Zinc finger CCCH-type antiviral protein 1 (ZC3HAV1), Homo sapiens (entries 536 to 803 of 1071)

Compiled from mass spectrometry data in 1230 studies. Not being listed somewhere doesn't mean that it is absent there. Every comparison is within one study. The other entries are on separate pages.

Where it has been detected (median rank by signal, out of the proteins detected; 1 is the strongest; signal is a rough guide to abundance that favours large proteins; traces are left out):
HGEK-16 gingival keratinocytes (Homo sapiens with Aggregatibacter actinomycetemcomitans)	#1500 of 3300 (1 study)
olfactory bulb	#1500 of 3300 (1 study)
exocrine pancreas	#1900 of 5800 (2 studies, 1800 to 2000)
nasal epithelium ALI culture	#1700 of 4300 (1 study)
Capan-2 cells	#1200 of 2400 (3 studies, 840 to 1400)
colorectal tumor	#1600 of 4000 (5 studies, 1500 to 2200)
chronic lymphocytic leukemia cells	#1600 of 3800 (3 studies, 960 to 1700)
SK-OV-3 cells	#1800 of 4800 (3 studies, 940 to 2300)
transplanted colon organoids	#1700 of 4700 (1 study)
pancreatic stellate cells	#1700 of 4200 (1 study)
3D bone model	#1500 of 3300 (1 study)
UMRC-2 cells	#1300 of 2400 (1 study)
neuroepithelial stem cells	#1500 of 3200 (1 study)
OE33 cells	#1700 of 4600 (2 studies, 1200 to 2300)
MKN45 cells	#1300 of 2400 (1 study)
A673 cells	#2000 of 5900 (2 studies, 1800 to 2200)
CFPAC-1 cells	#1200 of 2300 (1 study)
epidermis of skin equivalent	#1600 of 3700 (1 study)
coronary artery smooth muscle cells	#1600 of 3600 (2 studies, 1500 to 1600)
intermediate monocytes	#1700 of 4100 (1 study)
MUTZ-3 cells	#1700 of 4200 (1 study)
aortic endothelial cells	#2000 of 6100 (2 studies, 1900 to 2200)
prostate cancer cells	#1800 of 4500 (4 studies, 940 to 2400)
midbrain organoids	#2100 of 6300 (1 study)
LX-2 cells	#2200 of 7300 (2 studies, 1700 to 2800)
pancreatic islets	#1800 of 4700 (3 studies, 1200 to 2300)
craniopharyngioma	#1600 of 3600 (1 study)
MCF10A cells	#1800 of 4500 (10 studies, middle half 1500 to 2000)
Huh7 cells (Homo sapiens with Poliovirus)	#1100 of 1800 (1 study)
metastatic tumor	#1200 of 2100 (1 study)
colon mucosa	#1600 of 3700 (4 studies, 1400 to 1900)
blood neutrophils	#1700 of 3900 (6 studies, 1600 to 2000)
melanoma tumor	#1400 of 2700 (1 study)
primary hepatocytes	#2000 of 5400 (2 studies, 1900 to 2100)
hTERT-BJ-5ta fibroblasts	#1300 of 2300 (1 study)
medulloblastoma tumor	#2400 of 8300 (1 study)
PeTa cells	#1600 of 3700 (1 study)
thyroid gland	#1700 of 4100 (2 studies)
HMC3 cells	#2400 of 8100 (2 studies, 2400 to 2500)
pancreatic tumor epithelium	#1500 of 3200 (1 study)
iPSC-derived cardiomyocyte differentiation culture	#1800 of 4400 (1 study)
iPSC-derived endothelial cells	#2200 of 6700 (1 study)
EGI-1 cells	#2100 of 5800 (1 study)
SQ20B cells	#1600 of 3200 (1 study)
organotypic epidermis	#2300 of 6700 (1 study)
MelJuSo cells	#2000 of 5000 (2 studies, 1700 to 2300)
786-O cells	#1100 of 1600 (1 study)
cardiac fibroblasts	#1600 of 3200 (2 studies, 1200 to 2000)
Huh7 cells (Homo sapiens with Dengue virus)	#1200 of 1800 (1 study)
IMR-90 cells	#2400 of 7500 (1 study)
CD8+ T cell clones	#1500 of 2800 (1 study)
aortic valve	#1700 of 3800 (1 study)
neutrophils	#1600 of 3100 (4 studies, 1000 to 2500)
QBI-293 cells	#2400 of 7000 (1 study)
LN-18 cells	#1300 of 2300 (1 study)
UPMM3 cells	#1600 of 3200 (1 study)
myotubes	#1700 of 3700 (2 studies, 590 to 2900)
NIH:OVCAR-3 cells	#2000 of 4900 (1 study)
proximal tubular epithelial cells	#2300 of 6400 (1 study)
cartilage chondrocytes	#1600 of 3100 (1 study)
monocytes	#1600 of 3000 (3 studies, 1100 to 1700)
ileum	#1700 of 3500 (1 study)
hepatocyte spheroids	#1700 of 3700 (1 study)
esophageal epithelium	#1400 of 2500 (1 study)
HMEC-1 cells	#1700 of 3300 (1 study)
coronary artery endothelial cells	#1800 of 3900 (4 studies, 1200 to 2200)
hepatocytes	#1900 of 4300 (6 studies, 1400 to 2900)
patient-derived glioblastoma cells	#1900 of 4100 (1 study)
HFF-1 cells (Homo sapiens with Monkeypox virus)	#1600 of 3000 (1 study)
bronchoalveolar lavage fluid	#1700 of 3300 (2 studies, 1300 to 2100)
SK-BR-3 cells	#2200 of 5600 (3 studies, 810 to 2700)
fibroblastic foci	#1500 of 2700 (1 study)
HCT-15 cells	#2300 of 5900 (2 studies, 700 to 3800)
liver	#2100 of 4700 (19 studies, middle half 1500 to 2500)
2102Ep cells	#1700 of 3200 (1 study)
HCC1937 cells	#1900 of 4100 (1 study)
skin	#1900 of 4100 (6 studies, 1400 to 2200)
MNT-1 cells	#2300 of 5800 (2 studies, 1600 to 3000)
HSC-6 cells	#1700 of 3200 (1 study)
intrahepatic cholangiocarcinoma cell lines	#1600 of 2700 (1 study)
pancreatic duct-like organoids	#2200 of 5000 (2 studies, 2000 to 2300)
medulloblastoma	#2700 of 7700 (2 studies, 2400 to 3000)
LPS141 cells	#2500 of 6600 (1 study)
skin tumor	#2500 of 6500 (1 study)
KM12SM cells	#2600 of 6700 (1 study)
vertebra	#2400 of 5700 (1 study)
alveolar type 2 epithelial cells	#1600 of 2600 (1 study)
exocrine pancreas parenchyma	#1500 of 2500 (1 study)
ACH-3P cells	#1600 of 2600 (1 study)
perirhinal cortex	#2200 of 4900 (1 study)
stem cell-derived islets	#2200 of 4700 (1 study)
MAST109 cells	#3000 of 8700 (1 study)
MDA-MB-415 cells	#2000 of 4000 (1 study)
BT12 cells	#1600 of 2400 (1 study)
paraganglioma	#1900 of 3500 (1 study)
Merkel cell carcinoma xenograft tumor (Homo sapiens with Mus musculus)	#3400 of 11000 (1 study)
HD-MB03 cells	#2100 of 4300 (2 studies, 2000 to 2300)
KM12C cells	#2700 of 6800 (1 study)
high-grade glioma	#1600 of 2300 (1 study)
NUGC cells	#1600 of 2200 (1 study)
cytotrophoblast progenitor cells	#1800 of 2900 (1 study)
pancreatic β-like cell spheroids	#1600 of 2400 (1 study)
iPSC-derived cortical neurons	#2300 of 4600 (1 study)
bone marrow mesenchymal progenitor cells	#2000 of 3500 (1 study)
BEAS-2B cells	#2400 of 5100 (2 studies, 1700 to 3100)
skin organoid epidermis	#2800 of 7100 (1 study)
diffuse intrinsic pontine glioma cells	#1900 of 3300 (1 study)
H1792 cells	#1800 of 2900 (1 study)
sperm	#2800 of 6800 (2 studies, 1200 to 4300)
brown adipocytes	#1900 of 3100 (1 study)
retinal pigment epithelium	#2900 of 7100 (1 study)
subcutaneous adipose tissue	#2300 of 4800 (2 studies, 1900 to 2800)
myoblasts	#2000 of 3400 (1 study)
meninges	#1900 of 3100 (1 study)
myoblasts (Homo sapiens with Zika virus)	#2000 of 3300 (1 study)
iPSC-derived neural cells	#3100 of 8300 (1 study)
LGG275 astrocytoma cells	#2500 of 5300 (1 study)
MKL-1 cells (Homo sapiens with Merkel cell polyomavirus)	#2200 of 3900 (1 study)
circulating osteoprogenitor cells	#1800 of 2900 (1 study)
QH cells	#2100 of 3500 (1 study)
tumor-associated macrophages	#2400 of 4700 (2 studies, 1300 to 3500)
skull bone marrow	#2300 of 4300 (1 study)
sonicate fluid	#1800 of 2700 (1 study)
skull	#2300 of 4200 (2 studies, 2200 to 2400)
NBL-S cells	#2200 of 3900 (1 study)
substantia nigra	#2600 of 5200 (1 study)
skin mast cells	#1900 of 2900 (1 study)
Huh-7 Lunet cells	#1800 of 2700 (1 study)
colon submucosa/wall	#2000 of 3000 (1 study)
induced neurons	#3100 of 7600 (3 studies, 2100 to 4500)
HSMM-C3 cells	#2300 of 4100 (1 study)
iris	#1900 of 2800 (1 study)
IMR-32 cells	#2000 of 3200 (1 study)
neural stem cells	#3300 of 8400 (2 studies, 3300 to 3400)
ABC-1 cells	#2100 of 3300 (1 study)
brainstem	#2300 of 4000 (1 study)
jejunal enteroids	#3000 of 6700 (1 study)
differentiated neurons	#2100 of 3200 (1 study)
adipocytes	#2000 of 3000 (1 study)
SK-HEP-1 cells	#2200 of 3600 (1 study)
iPSC-derived midbrain progenitor cells	#3000 of 6700 (1 study)
MDA-MB-231-LM2 cells	#2800 of 5600 (1 study)
right atrium	#2800 of 5200 (2 studies, 2500 to 3100)
C3A cells	#2200 of 3400 (1 study)
jejunal mucosa	#3100 of 6400 (1 study)
carotid atherosclerotic plaque	#2600 of 4400 (1 study)
iPSC-derived cardioids	#2600 of 4600 (1 study)
neural progenitor cells	#3400 of 7500 (2 studies, 2900 to 3800)
urinary bladder	#2700 of 4600 (1 study)
femoral artery	#2400 of 3600 (1 study)
NLF cells	#2400 of 3600 (1 study)
CA1 region of hippocampus	#2900 of 5300 (1 study)
jejunal enterocytes	#3100 of 6200 (1 study)
cardiac microtissue	#2300 of 3300 (1 study)
intracellular in epithelial cells (Pseudomonas aeruginosa with Homo sapiens)	#2600 of 4200 (1 study)
pluripotent stem cells	#3000 of 5600 (1 study)
EBC-1 cells	#3400 of 7100 (1 study)
cortical organoids	#2800 of 4800 (1 study)
differentiated neural progenitor cells	#3200 of 5900 (1 study)
hippocampal graft (Homo sapiens with Mus musculus)	#3600 of 7600 (1 study)
white matter	#3500 of 6900 (1 study)
soleus muscle	#3200 of 5800 (1 study)
endometrium	#2600 of 4000 (1 study)
left atrium	#3000 of 5300 (1 study)
hippocampus	#2900 of 4700 (2 studies, 2600 to 3200)
myocardium	#3300 of 6000 (1 study)
anterior lens capsule	#3200 of 5500 (1 study)
bile duct	#3000 of 4600 (1 study)
prefrontal cortex	#4100 of 8500 (1 study)
rectal cancer	#2800 of 4000 (1 study)
entorhinal cortex	#3100 of 4800 (1 study)
testis	#3400 of 5700 (1 study)
cerebral organoids	#3700 of 6800 (4 studies, 2100 to 4900)
iPSC-derived dopaminergic neurons	#4300 of 8800 (1 study)
cardiac organoids	#4000 of 6600 (1 study)
iPSC-derived neurons	#4100 of 6900 (5 studies, 2300 to 5400)
2-cell embryo	#4000 of 6100 (1 study)
cerebral cortex	#3800 of 5600 (3 studies, 3600 to 3900)
left ventricle	#4200 of 6200 (3 studies, 3100 to 4800)
telencephalic organoids	#4100 of 5900 (1 study)
iPSC-derived neuronal cells	#5000 of 7600 (1 study)

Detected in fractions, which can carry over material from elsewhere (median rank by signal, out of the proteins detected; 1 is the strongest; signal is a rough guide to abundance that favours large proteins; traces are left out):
fibroblasts, organelles (Homo sapiens with Murine respirovirus)	#200 of 6700 (1 study)
K562 cells, lysosomal insoluble fraction	#180 of 3600 (1 study)
plasma cells, cell surface	#190 of 3500 (1 study)
H1299 cells, nuclear inclusions	#240 of 3300 (1 study)
K562 cells, NP-40-soluble fraction	#310 of 5400 (1 study)
primary NK cells, extracellular vesicles	#180 of 1700 (1 study)
fibroblasts, nucleus (Homo sapiens with Murine respirovirus)	#440 of 6600 (1 study)
LAPC-4 cells, extracellular vesicles	#410 of 5600 (1 study)
HEK293T cells, polyG inclusions	#130 of 520 (1 study)
Huh7 cells, polysomes (Homo sapiens with Dengue virus)	#180 of 880 (1 study)
IGR37 cells, insoluble secretome fraction	#120 of 420 (1 study)
Huh7 cells, polysomes (Homo sapiens with Poliovirus)	#190 of 990 (1 study)
Huh7 cells, polysomes	#210 of 990 (1 study)
Jurkat cells, extracellular vesicles	#420 of 4100 (2 studies, 260 to 590)
SHEP21N cells, membranes	#380 of 3200 (1 study)
Huh7 cells, polysomes (Homo sapiens with Zika virus)	#210 of 960 (1 study)
Huh7 cells, cytoplasm	#530 of 5700 (1 study)
PANC-1 cells, extracellular vesicles	#380 of 2500 (1 study)
PNT2 cells, membranes	#450 of 3000 (1 study)
PC-3 cells, membranes	#570 of 4600 (1 study)
HEK293F cells, sucrose cushion pellet	#380 of 2000 (1 study)
A549 cells, early endosomes (Homo sapiens with Influenza A virus)	#740 of 7400 (1 study)
fibroblasts, organelles	#700 of 6700 (1 study)
P493-6 cells, membranes	#460 of 2700 (1 study)
KU812 cells, RNA-binding proteome	#330 of 1400 (1 study)
RPE1 cells, chromatin	#610 of 4600 (1 study)
HEK293T cells, extracellular vesicles	#520 of 3400 (2 studies, 480 to 560)
MDS-L cells, nucleus	#450 of 2400 (1 study)
K562 cells, lysosomes	#570 of 3700 (1 study)
K562 cells, extracellular vesicles	#330 of 1200 (1 study)
HEK293F cells, nucleus	#690 of 5100 (1 study)
HEK293 cells, exported nanoparticle-condensate complexes	#480 of 2500 (1 study)
KOPN-8 cells, cell surface	#440 of 2100 (1 study)
HFFF-TERT fibroblasts, cell surface	#420 of 1900 (2 studies, 250 to 590)
BEL-1 cells, cell surface	#470 of 2300 (1 study)
seminal plasma, extracellular vesicles	#490 of 2200 (1 study)
HEK293F cells, cytoplasm	#780 of 5700 (1 study)
iPSC-derived astrocytes, extracellular vesicles (Homo sapiens with JC polyomavirus)	#640 of 3600 (1 study)
iPSC-derived astrocytes, extracellular vesicles	#710 of 3600 (1 study)
A549 cells, late endosomes (Homo sapiens with Influenza A virus)	#1000 of 7200 (1 study)
SEM cells, cell surface	#580 of 2400 (1 study)
KBM-7 cells, chromatin	#690 of 3200 (1 study)
angular gyrus, sarkosyl-insoluble fraction	#1100 of 7500 (1 study)
EBV B lymphoblastoid cells, cell surface	#650 of 2700 (1 study)
fibroblasts, cytosol (Homo sapiens with Murine respirovirus)	#960 of 5900 (1 study)
ARH-77 cells, cell surface	#630 of 2500 (1 study)
HEK293 cells, polysome fractions 11-20	#600 of 2300 (1 study)
C91/PL cells, virions (Homo sapiens with Human T-lymphotropic virus 1)	#590 of 2100 (1 study)
HEK293 cells, chromatin	#860 of 4500 (1 study)
BV-173 cells, cell surface	#650 of 2500 (1 study)
RPMI 8226 cells, cell surface	#670 of 2600 (2 studies, 440 to 890)
trophectoderm stem cells, extracellular vesicles	#630 of 2300 (1 study)
Huh7 cells, nucleus	#860 of 4200 (1 study)
fibroblasts, nucleus	#1100 of 6600 (1 study)
REH cells, cell surface	#640 of 2300 (1 study)
HEK293 cells, Sarkosyl-soluble fraction	#780 of 3300 (1 study)
16HBE14o- cells, microvesicles	#840 of 3800 (1 study)
MOLM-14 cells, extracellular vesicles	#740 of 2800 (1 study)
MEG-01 cells, secretome	#670 of 2300 (1 study)
KE-37 cells, centrosomes	#770 of 3000 (1 study)
Expi293F cells, extracellular vesicles	#790 of 2900 (1 study)
MM.1S cells, cell surface	#820 of 2900 (1 study)
glioblastoma cells, mitochondria-associated membranes	#1300 of 7500 (1 study)
metastatic melanoma tissue, extracellular vesicles	#1200 of 6000 (1 study)
colorectal cancer cell lines, culture medium	#1000 of 4100 (1 study)
IMR-90 cells, insoluble fraction	#1400 of 7300 (1 study)
AMO-1 cells, cell surface	#970 of 3300 (1 study)
HEK293F cells, microsomes	#1000 of 3500 (1 study)
BLaER1 cells, chromatin	#1200 of 4800 (1 study)
cerebral cortex, microvessels	#1400 of 6100 (1 study)
HBEC34-KT cells, culture medium	#1200 of 5000 (1 study)
cancer-associated fibroblasts, culture medium	#1100 of 4100 (1 study)
nasal epithelial cells, mucus	#1100 of 4000 (1 study)
MDA-MB-231 cells, membranes	#1200 of 4300 (1 study)
lung cancer cell lines, culture medium	#1200 of 4100 (1 study)
naive pluripotent stem cells, chromatin	#1400 of 5600 (1 study)
HEK293 cells, mitochondria	#1500 of 5700 (2 studies, 1200 to 1700)
engineered vascular tissue, ECM-enriched extract (guanidine)	#1800 of 7800 (1 study)
fibroblasts, cytosol	#1700 of 6100 (1 study)
HEK293T cells, microsomes	#1700 of 6400 (1 study)

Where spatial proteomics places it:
dense cytosol	MRC-5 cells, fibroblasts

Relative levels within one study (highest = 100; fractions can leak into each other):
HCC38 cells 100, MDA-MB-157 cells 67, BT-20 cells 59, SUM149PT cells 51, down to T47D cells 43
induced pluripotent stem cells 100, foreskin fibroblasts 89, embryoid bodies 54
foreskin fibroblasts 100, embryonic stem cells 90, embryoid bodies 56
KOPN-8 cells cell surface 100, BEL-1 cells cell surface 91, REH cells cell surface 70, EBV B lymphoblastoid cells cell surface 69, down to RS4;11 cells cell surface 23
UT-7 cells 100, NB4 cells 71, OCI-AML5 cells 70, SET-2 cells 67, down to KG-1a cells 47
SU.86.86 cells 100, KYSE-270 cells 42, TT cells 37, COR-L24 cells 26